# Procollagen C-endopeptidase enhancer (PCOLCE) in Sus scrofa

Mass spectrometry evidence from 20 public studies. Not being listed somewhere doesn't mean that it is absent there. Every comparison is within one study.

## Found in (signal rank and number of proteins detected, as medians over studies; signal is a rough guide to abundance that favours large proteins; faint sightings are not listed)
- cerebrospinal fluid; #67 of 740 (1 study)
- longissimus dorsi muscle; #340 of 5100 (1 study)
- blood plasma; #230 of 1000 (1 study)
- breast; #360 of 2200 (1 study)
- articular cartilage; #250 of 520 (1 study)
- blood serum; #200 of 320 (1 study)
- artery; #680 of 2100 (1 study)
- lung; #1300 of 4200 (2 studies, 1100 to 1600)
- left atrium; #1500 of 5200 (1 study)
- pancreas; #1800 of 6000 (1 study)
- skeletal muscle; #1500 of 3000 (1 study)
- right ventricle; #2000 of 5000 (1 study)
- right atrium; #2100 of 5200 (1 study)
- lung lower lobe; #1700 of 3200 (1 study)
- lung; #1600 of 2800 (2 studies, 620 to 2500)
- granulosa cells; #2000 of 3700 (2 studies)
- left ventricle; #2300 of 5000 (1 study)
- anterior pituitary cells; #2600 of 6400 (1 study)
- endometrium; #2500 of 5100 (1 study)
- liver; #2700 of 5600 (1 study)
- lung upper lobe; #2000 of 2900 (1 study)

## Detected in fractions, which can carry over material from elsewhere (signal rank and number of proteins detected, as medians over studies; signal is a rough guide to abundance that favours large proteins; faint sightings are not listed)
- blood plasma, depleted of abundant proteins; #320 of 1100 (1 study)
- artery, decellularized extracellular matrix; #660 of 2400 (1 study)

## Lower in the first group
- longissimus dorsi muscle of small-body Lijiang pigs | 6 months vs 0 months old, small-body Lijiang pigs | 7.2-fold (n=3)